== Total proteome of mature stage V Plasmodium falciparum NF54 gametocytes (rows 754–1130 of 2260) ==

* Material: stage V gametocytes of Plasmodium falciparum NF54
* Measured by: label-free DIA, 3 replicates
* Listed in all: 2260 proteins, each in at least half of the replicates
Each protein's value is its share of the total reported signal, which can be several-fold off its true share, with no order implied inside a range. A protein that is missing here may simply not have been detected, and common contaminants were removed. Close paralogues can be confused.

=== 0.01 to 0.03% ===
Gene	Protein id	Name
AK2	Q8IB06	Adenylate kinase 2
ARG	Q8I384	Arginase
coxI	Q7HP03	Cytochrome b
DTD	Q8IIS0	D-aminoacyl-tRNA deacylase
EIF6	Q8IE00	Eukaryotic translation initiation factor 6
FP1	P25805	Falcipain-1
GR	O15770	Glutathione reductase
MAL13P1.147	Q8IE51	Uncharacterized protein MAL13P1.147
MAL13P1.336	Q8ID39	Uncharacterized protein MAL13P1.336
MAL7P1.162	Q8IBG1	Dynein heavy chain-like protein 1
NMT	Q8ILW6	Glycylpeptide N-tetradecanoyltransferase
PF3D7_0103200	Q8I2A8	Nucleoside transporter 4
PF3D7_0103900	Q8I2A1	Parasite-infected erythrocyte surface protein
PF3D7_0108500	Q8I257	ELM2 domain-containing protein
PF3D7_0108700	Q8I255	Secreted ookinete protein, putative
PF3D7_0109000	Q8I253	Photosensitized INA-labeled protein PHIL1
PF3D7_0109300	Q8I251	Elongation of fatty acids protein
PF3D7_0111000	Q8I235	Kinesin-8, putative
PF3D7_0112000	Q8I226	TatD-like deoxyribonuclease
PF3D7_0115100	Q8I2C9	PRESAN domain-containing protein
PF3D7_0204100	Q9TY98	Sel1 repeat-containing protein, putative
PF3D7_0204900	O96145	2-methoxy-6-polyprenyl-1,4-benzoquinol methylase, mitochondrial
PF3D7_0208800	O96174	ER membrane protein complex subunit 10
PF3D7_0210900	O96191	Uncharacterized protein
PF3D7_0212900	O96210	Arginyl-tRNA--protein transferase
PF3D7_0215700	O96236	DNA-directed RNA polymerase subunit beta
PF3D7_0216600	O96245	MtN3-like protein
PF3D7_0218500	O96265	Small nuclear ribonucleoprotein Sm D2
PF3D7_0303000	O77313	Vesicle-fusing ATPase
PF3D7_0303200	O77317	Phosphatidate phosphatase
PF3D7_0305800	O97242	P-loop containing nucleoside triphosphate hydrolase, putative
PF3D7_0316700	O77388	Protein YOP1, putative
PF3D7_0318100	O77376	Stomatin-like protein, putative
PF3D7_0319200	O77366	CCR4 domain-containing protein 4, putative
PF3D7_0320100	O97323	Protein transport protein SEC22
PF3D7_0406500	C0H491	NYN domain-containing protein, putative
PF3D7_0413500	Q8I1V2	Phosphoglucomutase-2
PF3D7_0413700	Q8I1V0	Lysine decarboxylase-like protein, putative
PF3D7_0417900	Q8I1Q8	Uncharacterized protein
PF3D7_0418500	Q8I1Q2	Trafficking protein particle complex subunit
PF3D7_0419800	Q8I1P0	60S ribosomal protein L7ae/L30e, putative
PF3D7_0422700	Q8IFN9	Eukaryotic initiation factor 4A-III, putative
PF3D7_0424600	Q8IFM0	PRESAN domain-containing protein
PF3D7_0503300	Q8I468	Serine/arginine-rich splicing factor 12
PF3D7_0507800	Q8I425	Uncharacterized protein
PF3D7_0510000	Q8I404	Uncharacterized protein
PF3D7_0510800	C0H4D3	WD repeat-containing protein, putative
PF3D7_0512700	Q8I3Y0	Orotate phosphoribosyltransferase
PF3D7_0514700	Q8I3W1	MORN repeat protein, putative
PF3D7_0516700	Q8I3U1	Ubiquitin carboxyl-terminal hydrolase 2, putative
PF3D7_0518700	Q8I3S3	mRNA-binding protein PUF1
PF3D7_0522800	Q8I3N5	Pre-mRNA-splicing factor BUD31, putative
PF3D7_0524700	Q8I3L8	Mitochondrial import receptor subunit TOM22, putative
PF3D7_0528100	Q8I3I6	AP complex subunit beta
PF3D7_0529500	Q8I3H2	Cell cycle regulator protein, putative
PF3D7_0606200	C6KSR0	Ubiquitin-conjugating enzyme E2 PEX4, putative
PF3D7_0610400	C6KSV0	Histone H3
PF3D7_0612100	C6KSW5	Eukaryotic translation initiation factor 3 subunit L
PF3D7_0617000	C6KT11	Mitochondrial import receptor subunit TOM40, putative
PF3D7_0617800	C6KT18	Histone H2A
PF3D7_0619500	C6KT35	Acyl-CoA synthetase
PF3D7_0623900	C6KT75	Ribonuclease
PF3D7_0626100	C6KT97	Oxidoreductase, short-chain dehydrogenase family, putative
PF3D7_0627000	C6KTA6	Uncharacterized protein
PF3D7_0628300.1	C6KTB9	Choline/ethanolaminephosphotransferase, putative
PF3D7_0629100	C6KTC6	Nicotinate phosphoribosyltransferase
PF3D7_0703500	Q8IC35	Erythrocyte membrane-associated antigen
PF3D7_0711300	Q8IBX7	Uncharacterized protein
PF3D7_0719000	Q8IBR1	Uncharacterized protein
PF3D7_0726900	Q8IBI8	Mitochondrial import inner membrane translocase subunit TIM50
PF3D7_0731800	C0H4Q4	Alpha/beta hydrolase, putative
PF3D7_0801800	Q8IAL6	Mannose-6-phosphate isomerase
PF3D7_0805000	C0H4R4	Alpha/beta hydrolase, putative
PF3D7_0810000	Q8IAT5	Acyl-CoA binding protein, putative
PF3D7_0810200	Q8IAT7	ABC1 family, putative
PF3D7_0811000	Q8IAU5	Cullin-1, putative
PF3D7_0812100	Q8IAV6	Proteasome activator complex subunit 4, putative
PF3D7_0813200	Q8IAW7	CS domain protein, putative
PF3D7_0815600	Q8IAZ3	Eukaryotic translation initiation factor 3 subunit G
PF3D7_0816100	Q8IAZ8	Phosphopantothenoylcysteine decarboxylase, putative
PF3D7_0818500	Q8IB20	Zinc finger protein, putative
PF3D7_0818700	C0H4V8	DNA helicase, putative
PF3D7_0821400	Q8IB48	Uncharacterized protein
PF3D7_0822300	Q8IB57	Small nuclear ribonucleoprotein G
PF3D7_0823200	Q8IB66	RNA-binding protein, putative
PF3D7_0823800	Q8IB72	DnaJ protein, putative
PF3D7_0826500	C0H4Y0	Ubiquitin conjugation factor E4 B, putative
PF3D7_0903400	Q8I3B4	ATP-dependent RNA helicase DDX60, putative
PF3D7_0905000	Q8I399	Thioredoxin-like protein
PF3D7_0906100	Q8I388	Vacuolar protein sorting-associated protein 46, putative
PF3D7_0909000	Q8I362	START domain-containing protein
PF3D7_0910300	Q8I349	Uncharacterized protein
PF3D7_0915000	Q8I302	Type II NADH:ubiquinone oxidoreductase
PF3D7_0915700	Q8I2Z5	Cytochrome c oxidase subunit ApiCOX30, putative
PF3D7_0917500	Q8I2X8	J domain-containing protein
PF3D7_0919800	Q8I2V5	TLD domain-containing protein
PF3D7_0922000	Q8I2T3	Dynein intermediate chain, putative
PF3D7_0922100	Q8I2T2	Ubiquitin-like protein, putative
PF3D7_0923700	C0H554	Uncharacterized protein
PF3D7_0926700	Q8I2P2	Glutamine-dependent NAD(+) synthetase, putative
PF3D7_0929200	C0H570	RNA-binding protein, putative
PF3D7_1000100	Q8IK37	Erythrocyte membrane protein 1, PfEMP1
PF3D7_1006700	Q8IJX4	Uncharacterized protein
PF3D7_1007200	Q8IJX0	Rho GTPase-activating protein, putative
PF3D7_1012900	Q8IJR6	Autophagy-related protein 18
PF3D7_1013300	Q8IJR2	Uncharacterized protein
PF3D7_1024300	Q8IJG2	ATP synthase-associated protein, putative
PF3D7_1026900	C6S3D7	Biotin--protein ligase 1
PF3D7_1027300	Q8IJD0	Peroxiredoxin
PF3D7_1032500	Q8IJ82	Derlin
PF3D7_1104500	Q8IIV7	WD repeat-containing protein, putative
PF3D7_1104600	Q8IIV6	Radial spoke head protein, putative
PF3D7_1108100	Q8IIS1	Uncharacterized protein
PF3D7_1114000	Q8IIM3	Dynein light chain Tctex-type, putative
PF3D7_1116300	Q8IIK3	Peptidyl-prolyl cis-trans isomerase
PF3D7_1116400	Q8IIK2	Guanine nucleotide-exchange factor SEC12
PF3D7_1116600	Q8IIK0	Dolichyl-diphosphooligosaccharide--protein glycotransferase
PF3D7_1116900	A0A144A0T9	Uncharacterized protein
PF3D7_1118300	Q8III5	Insulinase, putative
PF3D7_1118900	Q8IIH8	Uncharacterized protein
PF3D7_1123500	Q8IIC8	Golgi protein 2
PF3D7_1124000	Q8IIC3	Endoplasmic reticulum oxidoreductin, putative
PF3D7_1127500	Q8II88	Protein disulfide-isomerase, putative
PF3D7_1130700	Q8II57	Structural maintenance of chromosomes protein 1, putative
PF3D7_1132000	Q8II45	Ubiquitin-like protein, putative
PF3D7_1134800	Q8II16	Coatomer subunit delta
PF3D7_1135600	Q8II07	Condensin-2 complex subunit D3, putative
PF3D7_1135900	Q8II05	3-oxo-5-alpha-steroid 4-dehydrogenase, putative
PF3D7_1136400	Q8II00	Signal recognition particle subunit SRP72, putative
PF3D7_1143900	Q8IHS6	ATP-dependent (S)-NAD(P)H-hydrate dehydratase
PF3D7_1202600	A0A144A0J9	Ribosome quality control complex subunit 2
PF3D7_1205500	Q8I5Z0	E3 ubiquitin-protein ligase CHFR
PF3D7_1206800	Q8I5X7	Uncharacterized protein
PF3D7_1209200	Q8I5V6	U6 snRNA-associated Sm-like protein LSm7, putative
PF3D7_1212500	Q8I5S7	Glycerol-3-phosphate 1-O-acyltransferase
PF3D7_1212700	Q8I5S6	Eukaryotic translation initiation factor 3 subunit A
PF3D7_1212800	Q8I5S5	Succinate dehydrogenase [ubiquinone] iron-sulfur subunit, mitochondrial
PF3D7_1213600	Q8I5R9	Dynein light chain
PF3D7_1214800	Q8I5Q8	Uncharacterized protein
PF3D7_1216300	Q8I5P4	Signal recognition particle subunit SRP19
PF3D7_1216700	Q8I5P0	Perforin-like protein 2
PF3D7_1218500	Q8I5M3	Dynamin-like protein, putative
PF3D7_1226800	Q8I5F0	Ubiquitinyl hydrolase 1
PF3D7_1234500	Q8I577	Uncharacterized protein
PF3D7_1237000	Q8I553	SUMO-activating enzyme subunit
PF3D7_1237400	Q8I549	Hydrolase, putative
PF3D7_1238500	Q8I538	Uncharacterized protein
PF3D7_1240000	Q8I523	3-hydroxyisobutyryl-coenzyme A hydrolase, putative
PF3D7_1247800	Q8I0V1	Dipeptidyl peptidase 1
PF3D7_1248300	A0A144A4T5	BAP29/BAP31 transmembrane domain-containing protein
PF3D7_1303100	Q8IET4	Methyltransferase, putative
PF3D7_1304400	Q8IES1	PUB domain-containing protein, putative
PF3D7_1310000	Q8IEL5	ATP synthase subunit O, mitochondrial, putative
PF3D7_1310500	Q8IEL0	ER membrane protein complex subunit 7, putative
PF3D7_1313000	Q8IEI4	Ubiquitin-like protein nedd8 homologue, putative
PF3D7_1314100	Q8IEH3	Uncharacterized protein
PF3D7_1314400	Q8IEH0	Uncharacterized protein
PF3D7_1319800	Q8IEB8	Uncharacterized protein
PF3D7_1322000	Q8IE96	Nucleoside-diphosphatase, putative
PF3D7_1327000	A0A5K1K8S6	Uncharacterized protein
PF3D7_1327600	Q8IE38	Nicotinamide/nicotinic acid mononucleotide adenylyltransferase
PF3D7_1329300	Q8IE52	Chromatin assembly factor 1 subunit B, putative
PF3D7_1335500	C0H5F5	DNA replication complex GINS protein, putative
PF3D7_1339400	A0A5K1K8V5	Cytochrome c oxidase subunit ApiCOX14, putative
PF3D7_1340600	A0A5K1K8J0	RNA lariat debranching enzyme, putative
PF3D7_1344800	A0A5K1K910	Aspartate carbamoyltransferase
PF3D7_1344900	A0A5K1K8J8	Uncharacterized protein
PF3D7_1347000	Q8IDM8	WD repeat-containing protein 92, putative
PF3D7_1354200	Q8IDF9	Phosphoinositide phosphatase SAC1
PF3D7_1359300	Q8IDB6	Exosome complex exonuclease RRP44
PF3D7_1366600	Q8ID42	Signal recognition particle receptor subunit alpha, putative
PF3D7_1404200	Q8IM52	Uncharacterized protein
PF3D7_1404900	Q8IM45	Uncharacterized protein
PF3D7_1409300	Q8IM03	DNA damage-inducible protein 1, putative
PF3D7_1410800	Q8ILY7	Ankyrin-repeat protein, putative
PF3D7_1418000	Q8ILR6	Ubiquitin fusion degradation protein 1, putative
PF3D7_1426300	C6S3I1	Dynein intermediate chain, putative
PF3D7_1428800.1	A0A144A3A5	Transcription initiation TFIID-like, putative
PF3D7_1430300	Q8ILG1	Acid phosphatase, putative
PF3D7_1430800	Q8ILF6	PhIL1 interacting protein PIP3
PF3D7_1430900	Q8I6V2	Cytochrome c oxidase subunit 2, putative
PF3D7_1432400	Q8ILD9	Leucine-rich repeat protein
PF3D7_1433500	Q8ILC8	DNA topoisomerase 2
PF3D7_1434600	Q8ILB8	Methionine aminopeptidase 2
PF3D7_1435000	Q8ILB4	Cytochrome c oxidase assembly protein COX15, putative
PF3D7_1435100	Q8ILB3	Ribonuclease H2 subunit B, putative
PF3D7_1435300	Q8ILB1	Glutamate synthase (NADH)
PF3D7_1435400	Q8ILB0	ER membrane protein complex subunit 4
PF3D7_1439600	Q8IL73	Cytochrome c oxidase subunit ApiCOX26, putative
PF3D7_1444600	C6S3I7	Uncharacterized protein
PF3D7_1445900	Q8IL13	ATP-dependent RNA helicase DDX5, putative
PF3D7_1455000	Q8IKS9	Protein phosphatase PPM3, putative
PF3D7_1456700	Q8IKR2	Armadillo repeat protein
PF3D7_1458700	Q8IKP4	Exonuclease V, mitochondrial, putative
PF3D7_1460100	Q8IKN0	FYVE and coiled-coil domain-containing protein
PF3D7_1460600	Q8IKM6	Inner membrane complex sub-compartment protein 3
PF3D7_1464600	Q8IKJ1	Serine/threonine protein phosphatase UIS2, putative
PF3D7_1465600	Q8IKI1	Plasmepsin 8
PF3D7_1466800	Q8IKG9	NOC3p domain-containing protein
PF3D7_1471400	Q8IKC5	Diacylglycerol kinase
PF3D7_1472600	Q8IKB2	Protein disulfide-isomerase
PF3D7_1477300	Q8IK62	PRESAN domain-containing protein
PF3D7_1478000	Q8IK55	PRESAN domain-containing protein
PKG	Q8I719	cGMP-dependent protein kinase
RPL37A	O96184	Large ribosomal subunit protein eL43
RPL44	O97231	Large ribosomal subunit protein eL42
RTCB	Q8IIU6	RNA-splicing ligase RtcB homolog
Sir2A	Q8IE47	NAD-dependent protein deacylase Sir2A

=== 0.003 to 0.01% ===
Gene name	Protein id	Protein name
AAT1	C6KTD0	Putative amino acid transporter AAT1
CRT	Q8IBZ9	Chloroquine resistance transporter
GAK	Q8I1T1	GTP:AMP phosphotransferase
LSM3	C0H4W2	U6 snRNA-associated Sm-like protein LSm3
PDEdelta	Q8IKD3	cGMP-specific 3',5'-cyclic phosphodiesterase delta
PF14_0089	Q8IM04	Uncharacterized protein PF3D7_1409200
PF14_0570	Q8IKN4	NAD(P)H-hydrate epimerase
PF3D7_0110800	Q8I237	Transcription initiation factor TFIIB, putative
PF3D7_0202500	O96128	Early transcribed membrane protein 2
PF3D7_0204200	Q8I665	Uncharacterized protein
PF3D7_0204500	O96142	Aspartate aminotransferase
PF3D7_0205100	C6S3B0	Uncharacterized protein
PF3D7_0205500	O96150	DNA-directed RNA polymerase II 16 kDa subunit, putative
PF3D7_0205600	O96151	Uncharacterized protein
PF3D7_0208500	Q7KWJ1	Acyl carrier protein
PF3D7_0210700	O96189	Syntaxin, Qa-SNARE family
PF3D7_0213000	O96211	Uncharacterized protein
PF3D7_0216400	O96243	Vacuolar protein sorting-associated protein 45
PF3D7_0217800	O96258	40S ribosomal protein S26
PF3D7_0303100	O77314	CLP1 P-loop domain-containing protein, putative
PF3D7_0306200	O97244	Activator of Hsp90 ATPase
PF3D7_0312200	O77346	Tetratricopeptide repeat protein, putative
PF3D7_0313600	O77337	Uncharacterized protein
PF3D7_0322800	Q9NF98	Uncharacterized protein
PF3D7_0402400	Q8I202	Uncharacterized protein
PF3D7_0404300	Q8I1Y6	RanBD1 domain-containing protein
PF3D7_0405400	Q8I1X5	Pre-mRNA-processing-splicing factor 8, putative
PF3D7_0408200	Q9U0K4	Uncharacterized protein
PF3D7_0409600	Q9U0J0	Replication protein A1, large subunit
PF3D7_0415400	Q8I1T3	Coatomer subunit zeta
PF3D7_0418100	Q8I1Q6	Protein SOC1, putative
PF3D7_0422500	Q8IFP1	Pre-mRNA-splicing helicase BRR2, putative
PF3D7_0501600	Q8I484	Rhoptry-associated protein 2
PF3D7_0507600	Q8I427	Protein CAF40, putative
PF3D7_0509100	Q8I413	Structural maintenance of chromosomes protein 4
PF3D7_0514000	C0H4D8	Tubulin--tyrosine ligase-like protein 9
PF3D7_0517600	Q8I3T2	F-actin-capping protein subunit beta
PF3D7_0519700	C0H4F1	FoP domain-containing protein, putative
PF3D7_0520400	Q8I3Q6	Single-stranded DNA-binding protein, putative
PF3D7_0521700	Q8I3P6	DEAD box protein 1
PF3D7_0524400	A0A5K1K870	Ribosome-interacting GTPase 1, putative
PF3D7_0602000	C6KSM0	Zinc finger protein, putative
PF3D7_0605400	C6KSQ2	Calcium-binding protein, putative
PF3D7_0607000	C6KSR8	Translation initiation factor IF-2, putative
PF3D7_0608400	C6KST2	Uncharacterized protein
PF3D7_0617200	C6KT13	Nuclear segregation protein
PF3D7_0621900	C6KT56	Signal recognition particle subunit SRP68
PF3D7_0626500	C6KTA1	Uncharacterized protein
PF3D7_0630600	C6KTE1	DUF4205 domain-containing protein
PF3D7_0702900	C0H4K1	Centrin, putative
PF3D7_0713500	Q8IBW2	Uncharacterized protein
PF3D7_0720200	Q8IBQ0	P53 and DNA damage-regulated protein 1
PF3D7_0720900	A0A143ZWF7	Tetratricopeptide repeat protein, putative
PF3D7_0723000	Q8IBM3	tRNA(His) guanylyltransferase
PF3D7_0723200	Q8IBM1	DUF8019 domain-containing protein
PF3D7_0727800	Q8IBH9	Cation transporting ATPase, putative
PF3D7_0730900	Q8IBF2	EMP1-trafficking protein
PF3D7_0731100	Q8IBF1	EMP1-trafficking protein
PF3D7_0802000	Q8IAM0	Glutamate dehydrogenase, putative
PF3D7_0803700	Q8IAN7	Tubulin gamma chain
PF3D7_0806200	C0H4S1	Dpy-19-like C-mannosyltransferase, putative
PF3D7_0806500	Q8IAQ5	DnaJ protein, putative
PF3D7_0809700	Q8IAT2	RuvB-like helicase
PF3D7_0810500	Q8IAU0	Protein phosphatase PPM7, putative
PF3D7_0816200	Q8IAZ9	Vacuolar protein sorting-associated protein 2, putative
PF3D7_0816600	Q8IB03	Chaperone protein ClpB1
PF3D7_0820200	Q8IB37	CDP-diacylglycerol--glycerol-3-phosphate 3-phosphatidyltransferase
PF3D7_0823100	C0H4X2	RWD domain-containing protein, putative
PF3D7_0826100	Q8IB94	HECT-like E3 ubiquitin ligase, putative
PF3D7_0831300	C0H4Z6	Plasmodium RESA N-terminal domain-containing protein
PF3D7_0903600.1	A0A143ZVB6	Uncharacterized protein
PF3D7_0907400	Q8I377	ATP-dependent protease ATPase subunit ClpY
PF3D7_0908000	C0H524	Plasma membrane protein 1, putative
PF3D7_0912900	Q8I323	26S proteasome regulatory subunit RPN8, putative
PF3D7_0914400	Q8I308	At4g15545-like C-terminal domain-containing protein
PF3D7_0922200	Q7K6A4	S-adenosylmethionine synthase
PF3D7_0935500	C0H591	Plasmodium RESA N-terminal domain-containing protein
PF3D7_0936300	Q8I2F7	Ring-exported protein 3
PF3D7_1003800	Q8IJZ9	U5 small nuclear ribonucleoprotein component, putative
PF3D7_1004300	Q8IJZ4	E3 ubiquitin-protein ligase, putative
PF3D7_1010100	Q8IJU4	PI31 domain-containing protein, putative
PF3D7_1011500	Q8IJT0	Uncharacterized protein
PF3D7_1012200	Q8IJS3	Rhoptry associated adhesin
PF3D7_1027700.1	A0A143ZXT2	Centrin-3
PF3D7_1032200	C6S3E0	Uncharacterized protein
PF3D7_1036800	Q8IJ40	Acetyl-CoA transporter, putative
PF3D7_1037100	Q8IJ37	Pyruvate kinase
PF3D7_1038100	Q8IJ27	GDP dissociation inhibitor, putative
PF3D7_1102500	Q8IIX5	PRESAN domain-containing protein
PF3D7_1103700	Q8IIW5	Casein kinase II subunit beta
PF3D7_1107300	Q8IIS9	Polyadenylate-binding protein-interacting protein 1, putative
PF3D7_1116800	Q8IIJ8	Heat shock protein 101
PF3D7_1118500	Q8III3	Nucleolar protein 56, putative
PF3D7_1120900	Q8IIF8	Heat shock factor-binding protein 1
PF3D7_1121600	Q8IIF0	Exported protein 1
PF3D7_1125500	Q8IIA8	Small nuclear ribonucleoprotein Sm D1
PF3D7_1125900	Q8IIA5	XTBD domain-containing protein, putative
PF3D7_1128600	Q8II77	CCR4-NOT transcription complex subunit 2, putative
PF3D7_1134900	Q8II15	Uncharacterized protein
PF3D7_1135400	Q8II11	Uncharacterized protein
PF3D7_1137300	Q8IHZ2	CLPTM1 domain-containing protein, putative
PF3D7_1137400	Q8IHZ1	UVB-resistance protein UVR8 homologue
PF3D7_1139900	Q8IHW7	ER membrane protein complex subunit 8, putative
PF3D7_1143400	Q8IHT2	Eukaryotic translation initiation factor 4C
PF3D7_1143700	Q8IHS8	Uncharacterized protein
PF3D7_1201500	Q8I630	GPN-loop GTPase 1
PF3D7_1203200	Q8I613	Signal recognition particle 14 kDa protein
PF3D7_1206700	Q8I5X8	Eukaryotic translation initiation factor 5, putative
PF3D7_1208900	Q8I5V9	Protein phosphatase PPM11, putative
PF3D7_1218900	Q8I5L8	WD repeat-containing protein, putative
PF3D7_1219100	Q8I5L6	Clathrin heavy chain
PF3D7_1223400	Q8I5I3	Phospholipid-transporting ATPase, putative
PF3D7_1229900.1	A0A144A1R4	Dynein regulatory complex subunit 7 MORN domain-containing protein
PF3D7_1236000	Q8I563	Vesicle transport v-SNARE protein VTI1, putative
PF3D7_1242300	Q8I506	DUF7641 domain-containing protein
PF3D7_1243500	A0A144A0N0	Vacuolar-sorting protein SNF7, putative
PF3D7_1245000	Q8I4Y1	5-formyltetrahydrofolate cyclo-ligase, putative
PF3D7_1246400	Q8I4W8	Myosin A tail domain interacting protein
PF3D7_1305300	C0H5A0	Translational activator GCN1, putative
PF3D7_1310300	Q8IEL2	Zinc finger protein, putative
PF3D7_1310800	Q8IEK8	Tetratricopeptide repeat protein, putative
PF3D7_1311400	Q8IEK4	AP-1 complex subunit mu-1
PF3D7_1312900	C0H5B1	Eukaryotic translation initation factor 4 gamma
PF3D7_1315100	Q8IEG4	Serine/threonine protein kinase PK9
PF3D7_1319900	Q8IEB7	Uncharacterized protein
PF3D7_1320900	C0H5C7	RNA-binding protein, putative
PF3D7_1322300	A0A5K1K8R9	BRCT domain-containing protein
PF3D7_1323400	Q8IE82	60S ribosomal protein L23
PF3D7_1323700	Q8IE80	Glideosome associated protein with multiple membrane spans 1
PF3D7_1324600	Q8IE71	Uncharacterized protein
PF3D7_1328000	A0A5K1K950	Inner centromere protein ARK-binding domain-containing protein
PF3D7_1328900	Q8IE48	PUB domain-containing protein, putative
PF3D7_1330400.1	Q8IE22	ER lumen protein retaining receptor 1, putative
PF3D7_1338900	A0A5K1K8V9	Serine/threonine protein kinase, putative
PF3D7_1340900	Q8IDS7	Phosphate transporter
PF3D7_1343700	Q8IDQ2	Kelch protein K13
PF3D7_1345300	C0H5H3	Uncharacterized protein
PF3D7_1361700	A0A5K1K9B3	Cytochrome c oxidase subunit 2, putative
PF3D7_1361800	A0A5K1K8J3	Glideosome-associated connector
PF3D7_1362300	Q8ID84	Calcium load-activated calcium channel
PF3D7_1365600	Q8ID53	DNA topoisomerase 6 subunit B, putative
PF3D7_1367000	Q8ID38	Suppressor of kinetochore protein 1, putative
PF3D7_1368200	Q8I6Z4	ABC transporter E family member 1, putative
PF3D7_1368900	A0A5K1K9A4	Arabinogalactan protein
PF3D7_1369700	C0H5L8	U2 small nuclear ribonucleoprotein A', putative
PF3D7_1408800	Q8IM08	Uncharacterized protein
PF3D7_1409400	Q8IM01	COPI associated protein
PF3D7_1410400	Q8ILZ1	Rhoptry-associated protein 1
PF3D7_1410700	Q8ILY8	Uncharacterized protein
PF3D7_1412200	Q8ILX2	MORN repeat protein
PF3D7_1412600	Q8ILW8	Deoxyhypusine synthase
PF3D7_1413200	Q8ILW2	Sperm-specific protein Don juan
PF3D7_1413900	Q8ILV6	DnaJ protein, putative
PF3D7_1423300	Q8ILL9	Serine/threonine-protein phosphatase
PF3D7_1425200	Q8ILL1	Enoyl-CoA hydratase, putative
PF3D7_1429000	Q8ILH4	Protein archease, putative
PF3D7_1434000	Q8ILC3	CCR4-associated factor 16, putative
PF3D7_1436300	Q8ILA1	Translocon component PTEX150
PF3D7_1440600	A0A144A207	Protein SOC3, putative
PF3D7_1448200	Q8IKZ3	Condensin-2 complex subunit G2, putative
PF3D7_1448900	C6S3J0	Uncharacterized protein
PF3D7_1455500	Q8IKS3	AP-1 complex subunit gamma, putative
PF3D7_1456500	Q8IKR4	SCD domain-containing protein
PF3D7_1457500	Q8IKQ5	Vacuolar protein sorting-associated protein 4
PF3D7_1460000	Q8IKN1	Biotin--protein ligase 2
PF3D7_1467700	Q8IKG0	CHCH domain-containing protein
PF3D7_1473500	Q8IKA2	Uncharacterized protein
PF3D7_1476800	Q8IK68	Lysophospholipase, putative
YVH1	O77334	Dual specificity protein phosphatase YVH1